Title: Metabolites in sputum from people with cystic fibrosis before nontuberculous mycobacterial infection (positive-ion LC-MS)

Sputum from people with cystic fibrosis was collected in routine care before their first culture positive for nontuberculous mycobacteria, and frozen unprocessed. Small molecules were measured by reversed-phase liquid chromatography with quadrupole time-of-flight mass spectrometry in positive ion mode. The material blends airway mucus, neutrophils, saliva and airway microbes, so both host and bacterial metabolism contribute.

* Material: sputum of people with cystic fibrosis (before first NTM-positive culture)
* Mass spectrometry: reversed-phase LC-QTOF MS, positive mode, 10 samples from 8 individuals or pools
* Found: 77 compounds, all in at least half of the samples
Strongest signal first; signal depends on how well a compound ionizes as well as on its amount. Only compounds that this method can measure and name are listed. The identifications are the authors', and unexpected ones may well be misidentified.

name	detected_in
Isoleucine	10/10
3-Methylxanthine	10/10
Tryptophan	10/10
Valine	9/10
Methionine	9/10
Hypoxanthine	9/10
1-Methylxanthine	10/10
Tyrosine	10/10
Acetylcarnitine	10/10
Xanthine	8/10
Glutarylcarnitine (tentative)	8/10
LPC 16:0	10/10
Caffeine	8/10
PC 16:0_18:0	10/10
MG 18:1	10/10
Lysine	10/10
N-Acetylserine	9/10
Nicotinic acid	8/10
Cholesterol	10/10
LPE 18:0	10/10
Thymine	8/10
Kynurenine	10/10
Isovalerylcarnitine (tentative)	10/10
Pyroglutamic acid	7/10
Theobromine	9/10
5-Hydroxytryptophan	8/10
Choline	10/10
Xanthosine	10/10
Ornithine	10/10
Spermidine	10/10
Pantothenic acid	10/10
5'-Methylthioadenosine	10/10
N-Acetylmethionine	10/10
Arginine	8/10
Hexanoylcarnitine (tentative)	10/10
Glucose	10/10
AMP	6/10
Dethiobiotin	9/10
Proline	10/10
N-Acetylmannosamine	7/10
Citric acid	9/10
Octanoylcarnitine (tentative)	10/10
Kynurenic acid	8/10
NAD+	9/10
Indole-3-acetic acid	10/10
25-Hydroxycholesterol	9/10
Citrulline	8/10
alpha-Tocopherol	10/10
Urocanic acid	6/10
Histidine	10/10
N-Acetylleucine	8/10
N-Acetylneuraminic acid	8/10
Azelaic acid	10/10
Carnitine	7/10
dGDP	6/10
MG 14:0	10/10
Phosphoethanolamine	6/10
Cadaverine	9/10
Glycocholic acid	10/10
LPC 20:0	8/10
Biliverdin	10/10
IMP	6/10
Deoxycholic acid	7/10
N-Acetylphenylalanine	9/10
gamma-Linolenic acid	10/10
Elaidic acid	8/10
Homoserine	9/10
Mannitol	5/10
CAR 20:2 (tentative)	10/10
Desmosterol	8/10
Oleic acid	10/10
CAR 12:0;O (tentative)	8/10
Carnosine	9/10
UDP-N-acetylgalactosamine	8/10
Sebacic acid	8/10
CDP-choline	7/10
Lumichrome	6/10

Branched-chain and aromatic amino acids such as isoleucine, valine and tryptophan are prominent, consistent with extensive proteolysis in purulent cystic fibrosis sputum. Caffeine and its breakdown products (3-methylxanthine, 1-methylxanthine, theobromine) are readily detected and most likely reflect dietary intake rather than airway metabolism. Short- and medium-chain acylcarnitines and the polyamines spermidine and cadaverine are also detected; cadaverine is typically produced by bacteria.